**At5g48220 indole-3-glycerol-phosphate synthase in Arabidopsis thaliana**

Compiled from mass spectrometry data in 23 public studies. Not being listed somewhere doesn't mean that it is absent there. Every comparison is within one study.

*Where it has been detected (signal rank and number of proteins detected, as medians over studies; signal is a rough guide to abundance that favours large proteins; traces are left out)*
* rosette  rank 770 of 3800 (3 studies, 760 to 1900)
* seedling  rank 1200 of 4500 (8 studies, middle half 1100 to 1600)
* leaf  rank 980 of 3000 (7 studies, 350 to 1700)
* seedling (Arabidopsis thaliana with Actinacidiphila bryophytorum)  rank 890 of 2400 (1 study)
* seedling (Arabidopsis thaliana with Actinacidiphila cocklensis)  rank 910 of 2400 (1 study)
* leaf epidermis  rank 1400 of 3700 (1 study)
* whole plant  rank 1700 of 4500 (4 studies, 560 to 3300)
* leaf epidermis (Arabidopsis thaliana with Fusarium graminearum)  rank 1600 of 3600 (1 study)

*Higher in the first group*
* 24 h white light vs 0 h (etiolated) — whole seedlings of Arabidopsis thaliana Col-0 grown 3 days in the dark — 1.9× (n=3)
* 48 h white light vs 0 h (etiolated) — whole seedlings of Arabidopsis thaliana Col-0 grown 3 days in the dark — 2.6× (n=3)
* 72 h white light vs 0 h (etiolated) — whole seedlings of Arabidopsis thaliana Col-0 grown 3 days in the dark — 2.8× (n=3)
* 96 h white light vs 0 h (etiolated) — whole seedlings of Arabidopsis thaliana Col-0 grown 3 days in the dark — 2.8× (n=3)

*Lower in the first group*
* cold (5 °C, 7 days) at low light vs 20 °C at standard light, both with dexamethasone — leaves of hydroponically grown Arabidopsis thaliana Col-0 wild-type plants — 2.2×
* bpg2-2 mutant vs wild type — 3-day-old Arabidopsis thaliana seedlings — 2.1× (n=3)
* heterozygous uS10c deletion vs wild type — 3-day-old Arabidopsis thaliana seedlings — 1.7× (n=3)
* bpg2 mutant with heterozygous uS10c deletion vs wild type — 3-day-old Arabidopsis thaliana seedlings — 5.6× (n=3)
* nitrogen starvation vs control with nitrogen — Arabidopsis thaliana Col-0 plants — 2.3× (n=4)
* carbon starvation vs control with carbon, in atg5 knockout — Arabidopsis thaliana plants — 1.8× (n=4)
* nitrogen starvation vs control with nitrogen, in atg5 knockout — Arabidopsis thaliana plants — 6.9× (n=4)
* carbon starvation vs control with carbon, in atg7 knockout — Arabidopsis thaliana plants — 1.7× (n=4); this study has 3 more such comparisons